Proteome of differentiated human HepaRG cells after 24 h of 1 µM chlordecone [1-487 of 2436]

HepaRG is a human hepatoma-derived line that, once differentiated, forms a mixture of hepatocyte-like and biliary-like cells and expresses many liver drug-metabolising enzymes. These cells were exposed for 24 hours to 1 µM chlordecone (kepone), a persistent organochlorine insecticide, and whole-cell lysates were analysed. In the liver, chlordecone is reduced to its alcohol metabolite, chlordecol, but both compounds persist in the body.

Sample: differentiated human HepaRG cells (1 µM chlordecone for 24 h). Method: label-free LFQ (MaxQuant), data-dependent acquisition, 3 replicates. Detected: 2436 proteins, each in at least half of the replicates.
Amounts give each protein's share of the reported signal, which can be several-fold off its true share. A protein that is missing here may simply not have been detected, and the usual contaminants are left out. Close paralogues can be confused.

Rank,Gene name,Description,Share (ppm)
1,GSTA1,Glutathione S-transferase A1,21000
2,PPIA,Peptidyl-prolyl cis-trans isomerase A,18000
3,AKR1C1,Aldo-keto reductase family 1 member C1,17000
4,ACTG1,"Actin, cytoplasmic 2",17000
5,EEF1A1/EEF1A1P5,Elongation factor 1-alpha 1,13000
6,CES1,Liver carboxylesterase 1,12000
7,ENO1,Alpha-enolase,12000
8,ALDH1A1,Aldehyde dehydrogenase 1A1,12000
9,GAPDH,Glyceraldehyde-3-phosphate dehydrogenase,11000
10,AKR1C2,Aldo-keto reductase family 1 member C2,11000
11,ANXA2/ANXA2P2,Annexin A2,8800
12,ATP5F1B,"ATP synthase F(1) complex subunit beta, mitochondrial",7700
13,PRDX6,Peroxiredoxin-6,6200
14,TUBA1B,Tubulin alpha-1B chain,5900
15,PRDX1,Peroxiredoxin-1,5900
16,TXN,Thioredoxin,5800
17,ADH1B,All-trans-retinol dehydrogenase [NAD(+)] ADH1B,5800
18,AKR1D1,Aldo-keto reductase family 1 member D1,5700
19,YWHAE,14-3-3 protein epsilon,5600
20,AKR1C3,Aldo-keto reductase family 1 member C3,5300
21,ATP5F1A,"ATP synthase F(1) complex subunit alpha, mitochondrial",5200
22,LDHA,L-lactate dehydrogenase A chain,5000
23,TUBB4B/TUBB4A,Tubulin beta-4B chain,4900
24,TUBB2A,Tubulin beta-2A chain,4800
25,SLC25A5,ADP/ATP translocase 2,4500
26,PKM,Pyruvate kinase PKM,4400
27,TMSB4X,Thymosin beta-4,4400
28,PGK1,Phosphoglycerate kinase 1,4300
29,GLO1,Lactoylglutathione lyase,4200
30,KRT18,"Keratin, type I cytoskeletal 18",4100
31,HSPE1,"10 kDa heat shock protein, mitochondrial",4100
32,P4HB,Protein disulfide-isomerase,4100
33,SOD2,"Superoxide dismutase [Mn], mitochondrial",4000
34,TKT,Transketolase,4000
35,S100A10,Protein S100-A10,3900
36,PTGR1,Prostaglandin reductase 1,3900
37,HSP90AB1,Heat shock protein HSP 90-beta,3900
38,PFN1,Profilin-1,3900
39,AKR1B10,Aldo-keto reductase family 1 member B10,3900
40,HSPA8,Heat shock cognate 71 kDa protein,3700
41,NNMT,Nicotinamide N-methyltransferase,3700
42,HSPA5,Endoplasmic reticulum chaperone BiP,3700
43,PEBP1,Phosphatidylethanolamine-binding protein 1,3700
44,CFL1,Cofilin-1,3600
45,ASS1,Argininosuccinate synthase,3400
46,CALM3/CALM2/CALM1,Calmodulin-3,3400
47,PRDX3,"Thioredoxin-dependent peroxide reductase, mitochondrial",3300
48,HSPD1,"60 kDa heat shock protein, mitochondrial",3300
49,CALR,Calreticulin,3100
50,UGT1A6,UDP-glucuronosyltransferase 1A6,3100
51,VDAC1,Non-selective voltage-gated ion channel VDAC1,3100
52,TUBB,Tubulin beta chain,3000
53,ARF4,ADP-ribosylation factor 4,3000
54,MIF,Macrophage migration inhibitory factor,2900
55,MDH2,"Malate dehydrogenase, mitochondrial",2900
56,GATM,"Glycine amidinotransferase, mitochondrial",2900
57,EPHX1,Epoxide hydrolase 1,2800
58,ANXA5,Annexin A5,2800
59,TUBB8,Tubulin beta-8 chain,2700
60,ALDH2,"Aldehyde dehydrogenase, mitochondrial",2700
61,SLC25A3,Solute carrier family 25 member 3,2600
62,NAMPT,Nicotinamide phosphoribosyltransferase,2600
63,ALDOA,Fructose-bisphosphate aldolase A,2600
64,IDH1,Isocitrate dehydrogenase [NADP] cytoplasmic,2500
65,G6PD,Glucose-6-phosphate 1-dehydrogenase,2400
66,DDT/DDTL,D-dopachrome decarboxylase,2400
67,YWHAZ,14-3-3 protein zeta/delta,2400
68,NME2/NME2P1,Nucleoside diphosphate kinase B,2400
69,CTSD,Cathepsin D,2300
70,ABHD10,"Palmitoyl-protein thioesterase ABHD10, mitochondrial",2300
71,TST,Thiosulfate sulfurtransferase,2300
72,MAOA,Amine oxidase [flavin-containing] A,2300
73,GPI,Glucose-6-phosphate isomerase,2200
74,HSP90B1,Endoplasmin,2200
75,PGAM1,Phosphoglycerate mutase 1,2200
76,RBM25,RNA-binding protein 25,2200
77,PDIA3,Protein disulfide-isomerase A3,2100
78,COX6B1,Cytochrome c oxidase subunit 6B1,2000
79,VDAC2,Non-selective voltage-gated ion channel VDAC2,2000
80,UGDH,UDP-glucose 6-dehydrogenase,2000
81,S100A11,Protein S100-A11,2000
82,HADHB,"Trifunctional enzyme subunit beta, mitochondrial",1900
83,CYB5A,Cytochrome b5,1900
84,EEF2,Elongation factor 2,1900
85,RPLP1,Large ribosomal subunit protein P1,1800
86,GSTK1,Glutathione S-transferase kappa 1,1800
87,ECHS1,"Enoyl-CoA hydratase, mitochondrial",1800
88,RPLP2,Large ribosomal subunit protein P2,1800
89,TAGLN2,Transgelin-2,1800
90,C1QBP,"Complement component 1 Q subcomponent-binding protein, mitochondrial",1800
91,PPIB,Peptidyl-prolyl cis-trans isomerase B,1800
92,CD59,CD59 glycoprotein,1700
93,DCXR,L-xylulose reductase,1700
94,ATP5F1C,"ATP synthase F(1) complex subunit gamma, mitochondrial",1700
95,LUC7L3,Luc7-like protein 3,1700
96,HSPB1,Heat shock protein beta-1,1700
97,ACSL1,Long-chain-fatty-acid--CoA ligase 1,1600
98,DECR1,"2,4-dienoyl-CoA reductase [(3E)-enoyl-CoA-producing], mitochondrial",1600
99,MT-CO2,Cytochrome c oxidase subunit 2,1600
100,MDH1,"Malate dehydrogenase, cytoplasmic",1600
101,PARK7,Parkinson disease protein 7,1600
102,ACAA2,"3-ketoacyl-CoA thiolase, mitochondrial",1600
103,FABP1,"Fatty acid-binding protein, liver",1600
104,ACSM2B,"Acyl-coenzyme A synthetase ACSM2B, mitochondrial",1600
105,MT1X,Metallothionein-1X,1600
106,ALDH6A1,"Methylmalonate-semialdehyde/malonate-semialdehyde dehydrogenase [acylating], mitochondrial",1500
107,HADHA,"Trifunctional enzyme subunit alpha, mitochondrial",1500
108,RPS12,Small ribosomal subunit protein eS12,1500
109,XRCC5,X-ray repair cross-complementing protein 5,1500
110,ATP5PO,"ATP synthase peripheral stalk subunit OSCP, mitochondrial",1500
111,TMSB10,Thymosin beta-10,1500
112,ACAT1,"Acetyl-CoA acetyltransferase, mitochondrial",1500
113,MAOB,Amine oxidase [flavin-containing] B,1500
114,PRKAR2A,cAMP-dependent protein kinase type II-alpha regulatory subunit,1500
115,ATP5MF,"ATP synthase F(0) complex subunit f, mitochondrial",1500
116,TPM3,Tropomyosin alpha-3 chain,1500
117,SH3BGRL3,SH3 domain-binding glutamic acid-rich-like protein 3,1500
118,B2M,Beta-2-microglobulin,1500
119,AKR1A1,Aldo-keto reductase family 1 member A1,1500
120,ETFA,"Electron transfer flavoprotein subunit alpha, mitochondrial",1500
121,MSN,Moesin,1500
122,TUBA1C,Tubulin alpha-1C chain,1400
123,SET/SETSIP,Protein SET,1400
124,ACO2,"Aconitate hydratase, mitochondrial",1400
125,HSP90AA1,Heat shock protein HSP 90-alpha,1400
126,AKR7A3,Aldo-keto reductase family 7 member A3,1400
127,EIF5A/EIF5AL1,Eukaryotic translation initiation factor 5A-1,1400
128,PRDX2,Peroxiredoxin-2,1400
129,PARP1,Poly [ADP-ribose] polymerase 1,1400
130,COX5B,"Cytochrome c oxidase subunit 5B, mitochondrial",1400
131,COX5A,"Cytochrome c oxidase subunit 5A, mitochondrial",1300
132,CYB5R3,NADH-cytochrome b5 reductase 3,1300
133,TUFM,"Elongation factor Tu, mitochondrial",1300
134,HSPA9,"Stress-70 protein, mitochondrial",1300
135,MGST1,Microsomal glutathione S-transferase 1,1300
136,FDPS,Farnesyl pyrophosphate synthase,1300
137,HSD17B4,Peroxisomal multifunctional enzyme type 2,1300
138,GOT1,"Aspartate aminotransferase, cytoplasmic",1300
139,SLC25A6,ADP/ATP translocase 3,1300
140,TPI1,Triosephosphate isomerase,1300
141,CTSB,Cathepsin B,1300
142,YWHAB,14-3-3 protein beta/alpha,1300
143,EIF4A1,Eukaryotic initiation factor 4A-I,1200
144,BLVRB,Flavin reductase (NADPH),1200
145,ANXA4,Annexin A4,1200
146,ACTN4,Alpha-actinin-4,1200
147,IDH2,"Isocitrate dehydrogenase [NADP], mitochondrial",1200
148,ATP5PF,"ATP synthase peripheral stalk subunit F6, mitochondrial",1200
149,AHNAK,Neuroblast differentiation-associated protein AHNAK,1200
150,RIDA,2-iminobutanoate/2-iminopropanoate deaminase,1200
151,ATP5F1D,"ATP synthase F(1) complex subunit delta, mitochondrial",1200
152,YWHAG,14-3-3 protein gamma,1200
153,NPM1,Nucleophosmin,1200
154,FASN,Fatty acid synthase,1200
155,RPL21,Large ribosomal subunit protein eL21,1200
156,PCK2,"Phosphoenolpyruvate carboxykinase [GTP], mitochondrial",1200
157,MYL6,Myosin light polypeptide 6,1200
158,ECH1,"Delta(3,5)-Delta(2,4)-dienoyl-CoA isomerase, mitochondrial",1200
159,ALDH3A2,Aldehyde dehydrogenase family 3 member A2,1200
160,SULT2A1,Sulfotransferase 2A1,1200
161,RPS3,Small ribosomal subunit protein uS3,1100
162,RPL14,Large ribosomal subunit protein eL14,1100
163,RAN,GTP-binding nuclear protein Ran,1100
164,GLRX,Glutaredoxin-1,1100
165,GLUD1/GLUD2,"Glutamate dehydrogenase 1, mitochondrial",1100
166,NIPSNAP1,Protein NipSnap homolog 1,1100
167,FH,"Fumarate hydratase, mitochondrial",1100
168,CMBL,Carboxymethylenebutenolidase homolog,1100
169,HNRNPK,Heterogeneous nuclear ribonucleoprotein K,1100
170,HINT1,Adenosine 5'-monophosphoramidase HINT1,1100
171,DLD,"Dihydrolipoyl dehydrogenase, mitochondrial",1100
172,RPL28,Large ribosomal subunit protein eL28,1100
173,DSTN,Destrin,1100
174,YWHAQ,14-3-3 protein theta,1100
175,ALDH4A1,"Delta-1-pyrroline-5-carboxylate dehydrogenase, mitochondrial",1100
176,TPT1,Translationally-controlled tumor protein,1100
177,RPL10,Large ribosomal subunit protein uL16,1100
178,GSR,"Glutathione reductase, mitochondrial",1100
179,RPS3A,Small ribosomal subunit protein eS1,1100
180,GBE1,"1,4-alpha-glucan-branching enzyme",1100
181,TMT1A,Thiol S-methyltransferase TMT1A,1100
182,AK2,"Adenylate kinase 2, mitochondrial",1100
183,MYH9,Myosin-9,1100
184,RPS11,Small ribosomal subunit protein uS17,1100
185,MAT1A,S-adenosylmethionine synthase isoform type-1,1000
186,ETFB,Electron transfer flavoprotein subunit beta,1000
187,TUBA4A,Tubulin alpha-4A chain,1000
188,ATP5PD,"ATP synthase peripheral stalk subunit d, mitochondrial",1000
189,COX6C,Cytochrome c oxidase subunit 6C,1000
190,RPL5,Large ribosomal subunit protein uL18,1000
191,CANX,Calnexin,1000
192,NDUFA4,Cytochrome c oxidase subunit NDUFA4,1000
193,TMT1B,Thiol S-methyltransferase TMT1B,1000
194,COX7A2,"Cytochrome c oxidase subunit 7A2, mitochondrial",1000
195,PRDX5,"Peroxiredoxin-5, mitochondrial",1000
196,EEF1G,Elongation factor 1-gamma,1000
197,GAGE13/GAGE2D/GAGE2A/…,G antigen 13,1000
198,COX4I1,"Cytochrome c oxidase subunit 4 isoform 1, mitochondrial",1000
199,CS,"Citrate synthase, mitochondrial",1000
200,PDIA4,Protein disulfide-isomerase A4,1000
201,GSTO1,Glutathione S-transferase omega-1,1000
202,GANAB,Neutral alpha-glucosidase AB,1000
203,DPYSL2,Dihydropyrimidinase-related protein 2,1000
204,VCP,Transitional endoplasmic reticulum ATPase,1000
205,RACK1,Small ribosomal subunit protein RACK1,1000
206,SFN,14-3-3 protein sigma,1000
207,RPL18,Large ribosomal subunit protein eL18,990
208,ANXA6,Annexin A6,990
209,RPL3,Large ribosomal subunit protein uL3,990
210,RPL4,Large ribosomal subunit protein uL4,990
211,SLC33A1,Acetyl-coenzyme A transporter 1,980
212,RPS9,Small ribosomal subunit protein uS4,980
213,MYL12B/MYL12A/MYL9,Myosin regulatory light chain 12B,980
214,ACY1,Aminoacylase-1,980
215,HYOU1,Hypoxia up-regulated protein 1,970
216,PRKCSH,Glucosidase 2 subunit beta,970
217,RPSA,Small ribosomal subunit protein uS2,960
218,HSP90AB2P,Putative heat shock protein HSP 90-beta 2,960
219,MRPL12,Large ribosomal subunit protein bL12m,960
220,TALDO1,Transaldolase,950
221,CAV1,Caveolin-1,950
222,PDIA6,Protein disulfide-isomerase A6,950
223,SCP2,Sterol carrier protein 2,950
224,ALDOB,Fructose-bisphosphate aldolase B,950
225,RPLP0,Large ribosomal subunit protein uL10,940
226,NCL,Nucleolin,940
227,HSD17B10,3-hydroxyacyl-CoA dehydrogenase type-2,930
228,RAB6A/RAB6B,Ras-related protein Rab-6A,930
229,CYCS,Cytochrome c,930
230,ESD,S-formylglutathione hydrolase,930
231,EBP,"3-beta-hydroxysteroid-Delta(8),Delta(7)-isomerase",920
232,RAB1A,Ras-related protein Rab-1A,920
233,RPL15,Large ribosomal subunit protein eL15,910
234,RPL13,Large ribosomal subunit protein eL13,900
235,RPS5,Small ribosomal subunit protein uS7,900
236,RPL27,Large ribosomal subunit protein eL27,900
237,RPL10A,Large ribosomal subunit protein uL1,890
238,FKBP5,Peptidyl-prolyl cis-trans isomerase FKBP5,890
239,HSPA1B/HSPA1A,Heat shock 70 kDa protein 1B,890
240,SDHA,"Succinate dehydrogenase [ubiquinone] flavoprotein subunit, mitochondrial",890
241,EEF1B2,Elongation factor 1-beta,880
242,RPS8,Small ribosomal subunit protein eS8,880
243,EHHADH,Peroxisomal bifunctional enzyme,870
244,ALDH7A1,Alpha-aminoadipic semialdehyde dehydrogenase,870
245,RPL7A,Large ribosomal subunit protein eL8,870
246,ALDH1L1,Cytosolic 10-formyltetrahydrofolate dehydrogenase,860
247,ABRACL,Costars family protein ABRACL,860
248,RPL7,Large ribosomal subunit protein uL30,860
249,ACAA1,"3-ketoacyl-CoA thiolase, peroxisomal",860
250,RPS27A,Ubiquitin-ribosomal protein eS31 fusion protein,860
251,CAT,Catalase,860
252,RPL32,Large ribosomal subunit protein eL32,860
253,CBR1,Carbonyl reductase [NADPH] 1,860
254,RPL12,Large ribosomal subunit protein uL11,850
255,RPS21,Small ribosomal subunit protein eS21,850
256,RPL24,Large ribosomal subunit protein eL24,850
257,NAA15,"N-alpha-acetyltransferase 15, NatA auxiliary subunit",850
258,APMAP,Adipocyte plasma membrane-associated protein,850
259,MGST3,"Glutathione S-transferase 3, mitochondrial",850
260,RPL23A,Large ribosomal subunit protein uL23,850
261,RPS24,Small ribosomal subunit protein eS24,840
262,PGD,"6-phosphogluconate dehydrogenase, decarboxylating",840
263,RPS20,Small ribosomal subunit protein uS10,840
264,RPL11,Large ribosomal subunit protein uL5,840
265,ATP5PB,"ATP synthase peripheral stalk subunit b, mitochondrial",840
266,ACADVL,"Very long-chain specific acyl-CoA dehydrogenase, mitochondrial",830
267,RPL9,Large ribosomal subunit protein uL6,830
268,SHMT2,"Serine hydroxymethyltransferase, mitochondrial",830
269,PSAP,Prosaposin,830
270,RPS4X,"Small ribosomal subunit protein eS4, X isoform",830
271,LMNA,Prelamin-A/C,820
272,TPP1,Tripeptidyl-peptidase 1,820
273,ANXA1,Annexin A1,820
274,HPD,4-hydroxyphenylpyruvate dioxygenase,820
275,ACSM2A,"Acyl-coenzyme A synthetase ACSM2A, mitochondrial",820
276,CAVIN1,Caveolae-associated protein 1,810
277,GAMT,Guanidinoacetate N-methyltransferase,810
278,HADH,"Hydroxyacyl-coenzyme A dehydrogenase, mitochondrial",810
279,SSR1,Translocon-associated protein subunit alpha,810
280,RPS18,Small ribosomal subunit protein uS13,810
281,HGD,"Homogentisate 1,2-dioxygenase",810
282,HLA-A,"HLA class I histocompatibility antigen, A alpha chain",800
283,GRHPR,Glyoxylate reductase/hydroxypyruvate reductase,800
284,RPL35,Large ribosomal subunit protein uL29,800
285,RPS16,Small ribosomal subunit protein uS9,800
286,ARF1,ADP-ribosylation factor 1,800
287,RPL30,Large ribosomal subunit protein eL30,790
288,PCCA,"Propionyl-CoA carboxylase alpha chain, mitochondrial",790
289,UGT1A9/UGT1A8,UDP-glucuronosyltransferase 1A9,790
290,TXNDC17,Thioredoxin domain-containing protein 17,790
291,RPL23,Large ribosomal subunit protein uL14,790
292,RPL22,Large ribosomal subunit protein eL22,780
293,ANP32A,Acidic leucine-rich nuclear phosphoprotein 32 family member A,770
294,RPS2,Small ribosomal subunit protein uS5,770
295,MYL1/MYL3,"Myosin light chain 1/3, skeletal muscle isoform",770
296,DBI,Acyl-CoA-binding protein,750
297,PHB2,Prohibitin-2,750
298,RPS7,Small ribosomal subunit protein eS7,750
299,RPL18A,Large ribosomal subunit protein eL20,740
300,NME1,Nucleoside diphosphate kinase A,740
301,TXNRD1,"Thioredoxin reductase 1, cytoplasmic",740
302,RPS6,Small ribosomal subunit protein eS6,730
303,ECHDC3,"Enoyl-CoA hydratase domain-containing protein 3, mitochondrial",730
304,ERP29,Endoplasmic reticulum resident protein 29,720
305,RPS15,Small ribosomal subunit protein uS19,710
306,SDHB,"Succinate dehydrogenase [ubiquinone] iron-sulfur subunit, mitochondrial",700
307,UBA1,Ubiquitin-like modifier-activating enzyme 1,700
308,RPS13,Small ribosomal subunit protein uS15,700
309,AOX1,Aldehyde oxidase,700
310,ACADM,"Medium-chain specific acyl-CoA dehydrogenase, mitochondrial",700
311,APRT,Adenine phosphoribosyltransferase,690
312,HMGCS2,"Hydroxymethylglutaryl-CoA synthase, mitochondrial",690
313,HNRNPA1/HNRNPA1L2,Heterogeneous nuclear ribonucleoprotein A1,690
314,RPL6,Large ribosomal subunit protein eL6,690
315,DLST,"Dihydrolipoyllysine-residue succinyltransferase component of 2-oxoglutarate dehydrogenase complex, mitochondrial",680
316,RPS17,Small ribosomal subunit protein eS17,680
317,PGM1,Phosphoglucomutase-1,680
318,RPS26/RPS26P11,Small ribosomal subunit protein eS26,680
319,ALDH9A1,4-trimethylaminobutyraldehyde dehydrogenase,680
320,RPL13A,Large ribosomal subunit protein uL13,680
321,RPS19,Small ribosomal subunit protein eS19,670
322,SELENBP1,Methanethiol oxidase,670
323,RPL27A,Large ribosomal subunit protein uL15,670
324,AIFM1,"Apoptosis-inducing factor 1, mitochondrial",670
325,GDI2,Rab GDP dissociation inhibitor beta,670
326,UMPS,Uridine 5'-monophosphate synthase,670
327,SLC25A1,"Tricarboxylate transport protein, mitochondrial",660
328,TGM2,Protein-glutamine gamma-glutamyltransferase 2,660
329,RPS28,Small ribosomal subunit protein eS28,660
330,PLEC,Plectin,660
331,PCBP1,Poly(rC)-binding protein 1,660
332,RPL34,Large ribosomal subunit protein eL34,660
333,RPL36,Large ribosomal subunit protein eL36,660
334,UQCRC1,"Cytochrome b-c1 complex subunit 1, mitochondrial",650
335,IDI1,Isopentenyl-diphosphate Delta-isomerase 1,650
336,ABAT,"4-aminobutyrate aminotransferase, mitochondrial",650
337,ACAT2,"Acetyl-CoA acetyltransferase, cytosolic",650
338,UQCRC2,"Cytochrome b-c1 complex subunit 2, mitochondrial",650
339,ATP5ME,"ATP synthase F(0) complex subunit e, mitochondrial",650
340,RPS15A,Small ribosomal subunit protein uS8,650
341,UGP2,UTP--glucose-1-phosphate uridylyltransferase,640
342,MTPN,Myotrophin,640
343,IVD,"Isovaleryl-CoA dehydrogenase, mitochondrial",640
344,PTGES3,Prostaglandin E synthase 3,640
345,SHTN1,Shootin-1,640
346,HNRNPU,Heterogeneous nuclear ribonucleoprotein U,640
347,ASL,Argininosuccinate lyase,630
348,CLIC1,Chloride intracellular channel protein 1,630
349,MTCH2,Mitochondrial carrier homolog 2,630
350,PDHB,"Pyruvate dehydrogenase E1 component subunit beta, mitochondrial",630
351,ABHD14B,Putative protein-lysine deacylase ABHD14B,620
352,ATP5MG,"ATP synthase F(0) complex subunit g, mitochondrial",620
353,H1-2,Histone H1.2,620
354,PHB1,Prohibitin 1,620
355,PSME1,Proteasome activator complex subunit 1,610
356,RPL17,Large ribosomal subunit protein uL22,610
357,ANPEP,Aminopeptidase N,610
358,SHMT1,"Serine hydroxymethyltransferase, cytosolic",610
359,GATD3,"Glutamine amidotransferase-like class 1 domain-containing protein 3, mitochondrial",610
360,PEX11B,Peroxisomal membrane protein 11B,610
361,SLC25A4,ADP/ATP translocase 1,610
362,ATP5MK,"ATP synthase F(0) complex subunit k, mitochondrial",610
363,FAH,Fumarylacetoacetase,600
364,RHOC,Rho-related GTP-binding protein RhoC,600
365,RPS25,Small ribosomal subunit protein eS25,600
366,MCCC2,"Methylcrotonoyl-CoA carboxylase beta chain, mitochondrial",600
367,ARHGDIA,Rho GDP-dissociation inhibitor 1,600
368,VDAC3,Non-selective voltage-gated ion channel VDAC3,600
369,ACTN1,Alpha-actinin-1,590
370,RPL8,Large ribosomal subunit protein uL2,590
371,RPN1,Dolichyl-diphosphooligosaccharide--protein glycosyltransferase subunit 1,590
372,CES2,Cocaine esterase,590
373,PPA1,Inorganic pyrophosphatase,590
374,HDGF,Hepatoma-derived growth factor,590
375,FIS1,Mitochondrial fission 1 protein,590
376,LRRC59,Leucine-rich repeat-containing protein 59,580
377,PDHA1,"Pyruvate dehydrogenase E1 component subunit alpha, somatic form, mitochondrial",580
378,AHCY,Adenosylhomocysteinase,580
379,HIBADH,"3-hydroxyisobutyrate dehydrogenase, mitochondrial",580
380,UROD,Uroporphyrinogen decarboxylase,580
381,SUCLG2,"Succinate--CoA ligase [GDP-forming] subunit beta, mitochondrial",580
382,ADH5,Alcohol dehydrogenase class-3,580
383,ACOT13,Acyl-coenzyme A thioesterase 13,570
384,RPL26,Large ribosomal subunit protein uL24,570
385,RTN4,Reticulon-4,570
386,COPA,Coatomer subunit alpha,570
387,SRSF3,Serine/arginine-rich splicing factor 3,570
388,TBCA,Tubulin-specific chaperone A,570
389,SERPINB1,Leukocyte elastase inhibitor,560
390,PPP2CB/PPP2CA,Serine/threonine-protein phosphatase 2A catalytic subunit beta isoform,560
391,FAU,Ubiquitin-like FUBI-ribosomal protein eS30 fusion protein,560
392,LMAN2,Vesicular integral-membrane protein VIP36,560
393,RPS10,Small ribosomal subunit protein eS10,550
394,PABPC1/PABPC3,Polyadenylate-binding protein 1,540
395,CRYZ,Quinone oxidoreductase,540
396,DYNLL2,"Dynein light chain 2, cytoplasmic",540
397,HNRNPA2B1,Heterogeneous nuclear ribonucleoproteins A2/B1,540
398,HNRNPD,Heterogeneous nuclear ribonucleoprotein D0,540
399,BCAP31,B-cell receptor-associated protein 31,540
400,SQOR,"Sulfide:quinone oxidoreductase, mitochondrial",540
401,LRPPRC,"Leucine-rich PPR motif-containing protein, mitochondrial",540
402,TM9SF2,Transmembrane 9 superfamily member 2,540
403,CYC1,"Cytochrome c1, heme protein, mitochondrial",540
404,EEF1D,Elongation factor 1-delta,540
405,CNDP2,Cytosolic non-specific dipeptidase,530
406,CAPNS1,Calpain small subunit 1,530
407,SUCLG1,"Succinate--CoA ligase [ADP/GDP-forming] subunit alpha, mitochondrial",530
408,PPIF,"Peptidyl-prolyl cis-trans isomerase F, mitochondrial",530
409,RPL38,Large ribosomal subunit protein eL38,520
410,PTMS,Parathymosin,520
411,ORM1,Alpha-1-acid glycoprotein 1,520
412,PSMA5,Proteasome subunit alpha type-5,520
413,SULT1A1/SULT1A2/SULT1A4/…,Sulfotransferase 1A1,520
414,CPS1,"Carbamoyl-phosphate synthase [ammonia], mitochondrial",510
415,LAP3,Cytosol aminopeptidase,510
416,PTMA,Prothymosin alpha,510
417,SORD,Sorbitol dehydrogenase,510
418,RPS14,Small ribosomal subunit protein uS11,510
419,GNB2,Guanine nucleotide-binding protein G(I)/G(S)/G(T) subunit beta-2,510
420,FKBP1A,Peptidyl-prolyl cis-trans isomerase FKBP1A,510
421,CMPK1,UMP-CMP kinase,510
422,XRCC6,X-ray repair cross-complementing protein 6,510
423,CARHSP1,Calcium-regulated heat-stable protein 1,500
424,ATP1A1,Sodium/potassium-transporting ATPase subunit alpha-1,500
425,MYH14,Myosin-14,500
426,CDC42,Cell division control protein 42 homolog,500
427,SND1,Staphylococcal nuclease domain-containing protein 1,500
428,DHCR24,Delta(24)-sterol reductase,500
429,CLTC,Clathrin heavy chain 1,500
430,GOT2,"Aspartate aminotransferase, mitochondrial",500
431,HNRNPF,Heterogeneous nuclear ribonucleoprotein F,490
432,PTBP1,Polypyrimidine tract-binding protein 1,490
433,SSR4,Translocon-associated protein subunit delta,490
434,ACSS2,"Acetyl-coenzyme A synthetase, cytoplasmic",490
435,GAGE1/GAGE4/GAGE2E/…,G antigen 1,490
436,WDR1,WD repeat-containing protein 1,480
437,HAO1,2-Hydroxyacid oxidase 1,480
438,LMAN1,Protein ERGIC-53,480
439,SAR1A,Small COPII coat GTPase SAR1A,480
440,HMGB1,High mobility group protein B1,480
441,IMMT,MICOS complex subunit MIC60,480
442,PSMA4,Proteasome subunit alpha type-4,480
443,COX7C,"Cytochrome c oxidase subunit 7C, mitochondrial",480
444,SFPQ,"Splicing factor, proline- and glutamine-rich",480
445,ATP5MJ,"ATP synthase F(0) complex subunit j, mitochondrial",470
446,CCT5,T-complex protein 1 subunit epsilon,470
447,PDLIM1,PDZ and LIM domain protein 1,470
448,CNN3,Calponin-3,470
449,CCT2,T-complex protein 1 subunit beta,470
450,AKR7A2,Aflatoxin B1 aldehyde reductase member 2,470
451,ANXA7,Annexin A7,470
452,TMED10,Transmembrane emp24 domain-containing protein 10,470
453,EHD2,EH domain-containing protein 2,470
454,ACOT1,Acyl-coenzyme A thioesterase 1,470
455,RAP1B/RAP1BL,Ras-related protein Rap-1b,470
456,POR,NADPH--cytochrome P450 reductase,470
457,HMGCL,"Hydroxymethylglutaryl-CoA lyase, mitochondrial",460
458,NNT,"NAD(P) transhydrogenase, mitochondrial",460
459,ALDH1B1,"Aldehyde dehydrogenase X, mitochondrial",460
460,MYDGF,Myeloid-derived growth factor,460
461,PCBP2,Poly(rC)-binding protein 2,450
462,PGRMC1,Membrane-associated progesterone receptor component 1,450
463,GAA,Lysosomal alpha-glucosidase,450
464,AGXT,Alanine--glyoxylate aminotransferase,450
465,GNAI2,Guanine nucleotide-binding protein G(i) subunit alpha-2,450
466,UQCRH,"Cytochrome b-c1 complex subunit 6, mitochondrial",450
467,DHCR7,7-dehydrocholesterol reductase,450
468,CCT7,T-complex protein 1 subunit eta,450
469,DYNC1H1,Cytoplasmic dynein 1 heavy chain 1,450
470,RPL19,Large ribosomal subunit protein eL19,450
471,UQCRB,Cytochrome b-c1 complex subunit 7,440
472,EPHX2,Bifunctional epoxide hydrolase 2,440
473,NDUFB10,NADH dehydrogenase [ubiquinone] 1 beta subcomplex subunit 10,440
474,UGT1A1,UDP-glucuronosyltransferase 1A1,440
475,ALDH3A1,"Aldehyde dehydrogenase, dimeric NADP-preferring",440
476,ANP32B,Acidic leucine-rich nuclear phosphoprotein 32 family member B,440
477,CCT3,T-complex protein 1 subunit gamma,440
478,MT-CO1,Cytochrome c oxidase subunit 1,440
479,SPR,Sepiapterin reductase,440
480,PSMA2,Proteasome subunit alpha type-2,440
481,RPL37A,Large ribosomal subunit protein eL43,430
482,UQCRFS1/UQCRFS1P1,"Cytochrome b-c1 complex subunit Rieske, mitochondrial",430
483,PPA2,"Inorganic pyrophosphatase 2, mitochondrial",430
484,PSME2,Proteasome activator complex subunit 2,430
485,SRP14,Signal recognition particle 14 kDa protein,430
486,RPS27L,Ribosomal protein eS27-like,430
487,RPL36AL/RPL36A,Ribosomal protein eL42-like,430

Detoxifying enzymes sit among the most abundant proteins, including glutathione S-transferase A1, several aldo-keto reductases of the AKR1C family, carboxylesterase 1 and aldehyde dehydrogenase 1A1, which fits the hepatocyte-like differentiation of these cells. Liver-specific proteins such as ADH1B, AKR1D1, argininosuccinate synthase and UGT1A6 also rank high. Values are each protein's share of the total measured signal, not absolute amounts.